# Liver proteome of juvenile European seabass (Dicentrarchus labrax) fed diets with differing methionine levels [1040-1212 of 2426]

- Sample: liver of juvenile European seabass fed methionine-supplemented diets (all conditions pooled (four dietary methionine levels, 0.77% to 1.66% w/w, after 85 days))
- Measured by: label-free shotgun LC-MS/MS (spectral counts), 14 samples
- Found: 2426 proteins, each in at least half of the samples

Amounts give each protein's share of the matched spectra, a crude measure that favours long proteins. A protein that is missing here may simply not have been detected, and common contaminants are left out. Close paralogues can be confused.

rank	id	protein_id	name	abundance (ppm)	seen_in
1040	LOC127379317	A0A8C4EBN5	Prostaglandin reductase 1	240	14/14
1041	prpf19	A0A8P4GTV2	Pre-mRNA-processing factor 19	240	14/14
1042	LOC127370372	A0A8C4EB91	SET nuclear proto-oncogene b	240	14/14
1043	A0A8C4HM25	A0A8C4HM25	Dicarbonyl/L-xylulose reductase	240	14/14
1044	PROSC	A0A8P4GQX9	Pyridoxal phosphate homeostasis protein	240	14/14
1045	LOC127359619	A0A8C4E3Q3	Acidic leucine-rich nuclear phosphoprotein 32 family member	240	14/14
1046	LOC127362630	A0A8C4HIL3	RRM domain-containing protein	240	14/14
1047	A0A8C4NQ76	A0A8C4NQ76	Stomatin-like protein 2, mitochondrial	240	14/14
1048	api5	A0A8C4DX18	Apoptosis inhibitor 5	240	14/14
1049	gnpat2	A0A8P4GG48	Glyceronephosphate O-acyltransferase 2	240	14/14
1050	ptpn11a	A0A8P4K1W1	Tyrosine-protein phosphatase non-receptor type	240	14/14
1051	wdr44	A0A8C4DL46	WD repeat-containing protein 44	240	14/14
1052	nmt1a	A0A8C4HDV4	Glycylpeptide N-tetradecanoyltransferase	240	14/14
1053	LOC127366977	A0A8C4ES51	Complement C4B (Chido/Rodgers blood group)	240	13/14
1054	msna	A0A8P4G188	Moesin	240	14/14
1055	LOC127363596	A0A8C4EH92	C3/C5 convertase	240	14/14
1056	myo18ab	A0A8C4GJL4	Myosin XVIIIAb	240	14/14
1057	plin2	A0A8C4I1R3	Perilipin	240	14/14
1058	ktn1	A0A8C4E2Z8	Kinectin 1	240	14/14
1059	A0A8C4GSZ8	A0A8C4GSZ8	S100 calcium binding protein U	240	14/14
1060	zgc:162944	A0A8P4FWI3	Zgc:162944	240	14/14
1061	naa15a	A0A8P4GHH3	N-alpha-acetyltransferase 15, NatA auxiliary subunit a	240	14/14
1062	fnta	A0A8C4GJV0	Protein farnesyltransferase/geranylgeranyltransferase type-1 subunit alpha	240	14/14
1063	A0A8C4HYB8	A0A8C4HYB8	Phospholipase A-2-activating protein	240	14/14
1064	EIF3K	A0A8P4KMQ6	Eukaryotic translation initiation factor 3 subunit K	240	14/14
1065	A0A8C4H0F3	A0A8C4H0F3	Anion exchange protein	240	14/14
1066	A0A8C4GNW3	A0A8C4GNW3	Complement component C8 beta chain	240	14/14
1067	A0A8C4FEL1	A0A8C4FEL1	Cytochrome P450 family 27 subfamily A member 3	240	14/14
1068	A0A8C4NS15	A0A8C4NS15	Poly [ADP-ribose] polymerase	240	14/14
1069	cpvl	A0A8C4H7A3	Probable serine carboxypeptidase CPVL	240	14/14
1070	A0A8C4GUW4	A0A8C4GUW4	Large ribosomal subunit protein uL5	240	14/14
1071	ap2s1	A0A8P4KF07	AP complex subunit sigma	240	14/14
1072	dynll1	A0A8P4KSM7	Dynein light chain	240	14/14
1073	A0A8C4IFH0	A0A8C4IFH0	Synembryn	240	14/14
1074	macrod1	A0A8P4FWG8	Mono-ADP ribosylhydrolase 1	240	14/14
1075	pds5b	A0A8C4FCS7	PDS5 cohesin associated factor B	240	14/14
1076	farsa	A0A8C4HAG0	Phenylalanine--tRNA ligase alpha subunit	240	14/14
1077	A0A8C4GSL8	A0A8C4GSL8	26S proteasome non-ATPase regulatory subunit 4	230	14/14
1078	A0A8C4NNZ1	A0A8C4NNZ1	Sushi domain-containing protein	230	14/14
1079	RETB1	E6ZHA0	Plasma retinol-binding protein II	230	14/14
1080	LOC127373105	A0A8C4HRW5	Peptidyl-prolyl cis-trans isomerase	230	14/14
1081	A0A8P4G850	A0A8P4G850	High mobility group protein B2	230	14/14
1082	ogfod3	E6ZGI8	2-oxoglutarate and iron dependent oxygenase domain containing 3	230	14/14
1083	bckdhb	A0A8C4E114	2-oxoisovalerate dehydrogenase subunit beta, mitochondrial	230	14/14
1084	phkb	A0A8C4F8E3	Phosphorylase b kinase regulatory subunit	230	14/14
1085	A0A8C4GSG0	A0A8C4GSG0	Dynamin-type G domain-containing protein	230	14/14
1086	rps14	A0A8P4GH39	Small ribosomal subunit protein uS11	230	14/14
1087	sephs1	A0A8P4G184	Selenide, water dikinase 1	230	14/14
1088	ELA3	E6ZF37	pancreatic elastase	230	12/14
1089	rps23	A0A8P4GKV6	Small ribosomal subunit protein uS12	230	14/14
1090	stxbp3	A0A8C4GL94	Syntaxin binding protein 3	230	14/14
1091	ddi2	A0A8C4NZQ8	Ubiquitin-like domain-containing protein	230	14/14
1092	LOC127375938	A0A8C4HVV7	Serine/threonine-protein phosphatase	230	14/14
1093	dnajc3a	A0A8P4KNF2	DnaJ homolog subfamily C member 3	230	14/14
1094	kars1	A0A8C4HTZ6	Lysine--tRNA ligase	230	14/14
1095	rcn3	A0A8C4DRV7	EF-hand domain-containing protein	230	14/14
1096	A0A8C4E5I3	A0A8C4E5I3	Cytotoxic granule associated RNA binding protein TIA1	230	14/14
1097	ubr4	A0A8P4GFQ3	UBR-type domain-containing protein	230	13/14
1098	nploc4	A0A8P4G364	Nuclear protein localization protein 4 homolog	230	13/14
1099	LOC127357702	A0A8C4H0D8	Alpha-L-fucosidase	230	14/14
1100	prmt1	A0A8C4E4E5	type I protein arginine methyltransferase	230	14/14
1101	LOC127365708	A0A8C4HKA0	Collagen alpha-2(VI) chain	230	14/14
1102	dynll2b	A0A8C4F522	Dynein light chain	230	14/14
1103	ttc36	A0A8C4DHZ3	Tetratricopeptide repeat protein 36	230	14/14
1104	ANK3	E6ZHZ4	Ankyrin-3	230	14/14
1105	LOC127354275	A0A8C4HW79	RNA helicase	230	14/14
1106	A0A8C4I4B1	A0A8C4I4B1	Delta(14)-sterol reductase TM7SF2	230	14/14
1107	baiap2a	A0A8C4HL90	BAR/IMD domain-containing adapter protein 2	230	14/14
1108	LOC127358825	A0A8P4GGI8	Tubulin beta chain	230	14/14
1109	A0A8P4K9H6	A0A8P4K9H6	Zgc:136858	230	14/14
1110	eci2	A0A8P4KHU5	ACB domain-containing protein	230	14/14
1111	tmem214	A0A8C4DE24	Transmembrane protein 214	230	14/14
1112	A0A8C4I047	A0A8C4I047	Diaphanous related formin 1	230	14/14
1113	A0A8C4HU80	A0A8C4HU80	SH3 domain-binding glutamic acid-rich-like protein	220	14/14
1114	A0A8C4DEV6	A0A8C4DEV6	Kynurenine--oxoglutarate transaminase 3	220	14/14
1115	capn2b	A0A8P4K4G3	Calpain 2, (m/II) large subunit b	220	14/14
1116	LOC127379393	A0A8P4GA33	Polyribonucleotide nucleotidyltransferase 1, mitochondrial	220	13/14
1117	zgc:56622	A0A8P4G0F5	alcohol dehydrogenase (NADP(+))	220	14/14
1118	tm9sf3	A0A8C4EPT8	Transmembrane 9 superfamily member	220	14/14
1119	LOC127371142	A0A8C4ENC9	Cytochrome c1, heme protein, mitochondrial	220	14/14
1120	LOC127376640	A0A8C4F4N3	Transcription factor BTF3	220	14/14
1121	LOC127375261	A0A8C4HUA2	Dolichyl-diphosphooligosaccharide--protein glycosyltransferase subunit MAGT1	220	14/14
1122	stard10	A0A8P4GB44	START domain-containing protein 10	220	14/14
1123	dpep1	A0A8C4I3W5	Dipeptidase	220	14/14
1124	tmod2	A0A8C4IL84	Tropomodulin 2	220	14/14
1125	bpnt1	A0A8C4IBN7	3'(2'),5'-bisphosphate nucleotidase 1	220	14/14
1126	manf	A0A8C4GTK4	Mesencephalic astrocyte-derived neurotrophic factor	220	14/14
1127	LOC127349511	A0A8C4I830	Serine/threonine-protein phosphatase	220	14/14
1128	eef1da	A0A8C4HKS0	Eukaryotic translation elongation factor 1 delta a (guanine nucleotide exchange protein)	220	14/14
1129	fkbp1ab	A0A8P4KH14	peptidylprolyl isomerase	220	14/14
1130	naglu	A0A8C4HXA3	Alpha-N-acetylglucosaminidase	220	14/14
1131	A0A8C4EMV6	A0A8C4EMV6	Low density lipoprotein receptor-related protein associated protein 1	220	14/14
1132	rac1b	A0A8P4G8S2	small monomeric GTPase	220	14/14
1133	A0A8C4F1L5	A0A8C4F1L5	Nuclear pore complex protein Nup93	220	14/14
1134	psme2	A0A8P4K118	Proteasome activator complex subunit 2	220	14/14
1135	rpl24	A0A8P4G0S1	Large ribosomal subunit protein eL24	220	14/14
1136	CDC42	E6ZG88	Cell division control protein 42 homolog	220	14/14
1137	A0A8P4GB78	A0A8P4GB78	small monomeric GTPase	220	14/14
1138	A0A8P4G3Q9	A0A8P4G3Q9	isopentenyl-diphosphate Delta-isomerase	220	14/14
1139	LOC127363653	A0A8C4EY90	15-hydroxyprostaglandin dehydrogenase	210	14/14
1140	PDCD6	E6ZID5	Programmed cell death protein 6	210	14/14
1141	TPK1	E6ZIH3	Thiamine pyrophosphokinase 1	210	14/14
1142	itsn1	A0A8C4GZX9	Intersectin-1	210	13/14
1143	stom	A0A8P4GFI2	Stomatin	210	14/14
1144	LOC127350109	A0A8P4GMA2	small monomeric GTPase	210	14/14
1145	glula	A0A8C4GEC9	Glutamine synthetase	210	14/14
1146	fech	A0A8P4KBL2	Ferrochelatase	210	14/14
1147	LOC127349731	A0A8C4HHN9	Glutathione S-transferase omega	210	14/14
1148	A0A8C4E3P0	A0A8C4E3P0	Ubiquitin carboxyl-terminal hydrolase	210	14/14
1149	LOC127377832	A0A8C4I360	Large ribosomal subunit protein eL22	210	14/14
1150	NDUB4	E6ZIJ4	NADH dehydrogenase [ubiquinone] 1 beta subcomplex subunit 4	210	14/14
1151	cab39	A0A8C4HWN2	Calcium-binding protein 39	210	14/14
1152	lgals3a	A0A8C4IQQ3	Galectin	210	14/14
1153	A0A8C4IAZ8	A0A8C4IAZ8	long-chain-fatty-acid--CoA ligase	210	14/14
1154	LOC127356019	A0A8P4K8Z0	Splicing factor U2AF subunit	210	14/14
1155	mpx	A0A8C4GX97	Myeloid-specific peroxidase	210	14/14
1156	A0A8P4KCD1	A0A8P4KCD1	CCHC-type zinc finger, nucleic acid binding protein a	210	14/14
1157	pcmt	A0A8C4GEX7	Protein-L-isoaspartate(D-aspartate) O-methyltransferase	210	14/14
1158	hmgb2b	A0A8P4K544	High mobility group protein B2	210	14/14
1159	phka1a	A0A8C4HTU6	Phosphorylase b kinase regulatory subunit	210	14/14
1160	A0A8C4E2H9	A0A8C4E2H9	Ubiquitin recognition factor in ER-associated degradation protein 1	210	14/14
1161	LOC127365382	A0A8P4KDN7	Acyl-CoA-binding protein	210	14/14
1162	cdk5	A0A8C4IY07	Cell division protein kinase 5	210	14/14
1163	A0A8C4F1F4	A0A8C4F1F4	Transducin beta-like protein 2	210	14/14
1164	LOC127356171	A0A8C4EV95	Hydroxyacylglutathione hydrolase, mitochondrial	210	14/14
1165	A0A8P4KNC0	A0A8P4KNC0	Calponin	210	14/14
1166	PSME3	E6ZHZ8	Proteasome activator complex subunit 3	210	14/14
1167	ero1a	A0A8C4HE41	ERO1-like protein alpha	210	14/14
1168	pts	A0A8P4GUM0	6-pyruvoyl tetrahydrobiopterin synthase	210	14/14
1169	GPX	E6ZG62	Glutathione peroxidase	210	14/14
1170	MRI1	A0A8P4GBC9	Methylthioribose-1-phosphate isomerase	200	14/14
1171	rps28	A0A8P4GIW4	Small ribosomal subunit protein eS28	200	14/14
1172	skic8	A0A8C4NYY3	Superkiller complex protein 8	200	14/14
1173	A0A8P4G1G1	A0A8P4G1G1	von Willebrand factor A domain-containing protein 5A	200	14/14
1174	si:ch211-243g18.2	A0A8C4I6J9	Si:ch211-243g18.2	200	14/14
1175	coq9	A0A8C4GNW8	Ubiquinone biosynthesis protein	200	14/14
1176	A0A8C4EE21	A0A8C4EE21	Serine-threonine kinase receptor-associated protein	200	14/14
1177	tmed10	A0A8C4F0I8	Transmembrane p24 trafficking protein 10	200	14/14
1178	psmd7	A0A8C4HBJ4	26S proteasome non-ATPase regulatory subunit 7	200	14/14
1179	thop1	A0A8C4EC02	Thimet oligopeptidase	200	14/14
1180	LOC127373582	A0A8C4HRN8	Sulfotransferase	200	14/14
1181	dhcr7	A0A8C4EA42	7-dehydrocholesterol reductase	200	14/14
1182	shc2	A0A8C4DHE1	SHC (Src homology 2 domain containing) transforming protein 2	200	14/14
1183	CYP4DL1	Q9YI34	aromatase	200	14/14
1184	cpsf6	A0A8P4K2C3	Cleavage and polyadenylation specificity factor subunit 6	200	14/14
1185	zc3h15	A0A8C4NRC9	Zinc finger CCCH domain-containing protein 15	200	14/14
1186	LOC127366687	A0A8C4EMN5	STEAP family member 4	200	14/14
1187	BCCIP	E6ZHM9	Protein BCCIP homolog	200	14/14
1188	xylb	A0A8C4E9E2	Xylulose kinase	200	14/14
1189	ttc38	A0A8C4HFX0	Tetratricopeptide repeat protein 38	200	14/14
1190	A0A8C4F3R1	A0A8C4F3R1	Serine/threonine protein phosphatase 2A regulatory subunit	200	14/14
1191	PUF60	E6ZJ78	Poly(U) binding splicing factor 60	200	14/14
1192	A0A8C4GQ50	A0A8C4GQ50	Trifunctional purine biosynthetic protein adenosine-3	200	14/14
1193	A0A8C4ISS9	A0A8C4ISS9	Insulin-like growth factor binding protein, acid labile subunit	200	14/14
1194	A0A8C4IWT0	A0A8C4IWT0	Actin-related protein 3	200	14/14
1195	LOC127352879	A0A8P4G6S4	ethanolamine kinase	200	14/14
1196	lrpprc	A0A8C4NXJ6	Leucine rich pentatricopeptide repeat containing	200	14/14
1197	LOC127364673	A0A8P4G5E7	ATP synthase subunit g	200	14/14
1198	LOC127367454	A0A8C4HQQ1	Alpha-galactosidase	200	14/14
1199	sec16a	A0A8C4E789	Protein transport protein sec16	200	14/14
1200	ufc1	A0A8P4K7S6	Ubiquitin-fold modifier-conjugating enzyme 1	200	14/14
1201	atp6v1h	A0A8C4I1M3	V-type proton ATPase subunit H	200	14/14
1202	naa10	A0A8C4I5E2	N-terminal amino-acid N(alpha)-acetyltransferase NatA	200	14/14
1203	zgc:55558	A0A8P4KT94	GTPase KRas	200	14/14
1204	GPD1	E6ZF31	Glycerol-3-phosphate dehydrogenase	200	14/14
1205	LOC127354678	A0A8C4E6Q7	N-acyl-aromatic-L-amino acid amidohydrolase	200	14/14
1206	srsf5a	A0A8P4KME3	Serine/arginine-rich splicing factor 5	200	14/14
1207	fuom	A0A8P4KCA0	Fucose mutarotase	200	14/14
1208	exoc4	A0A8C4I468	Exocyst complex component Sec8	190	14/14
1209	LOC127378461	A0A8P4KSX0	DDRGK domain-containing protein 1	190	14/14
1210	zgc:85777	A0A8P4FYT5	Zgc:85777	190	14/14
1211	idh3g	A0A8P4JWD1	Isocitrate dehydrogenase	190	14/14
1212	dab2	A0A8C4F0X1	DAB adaptor protein 2	190	14/14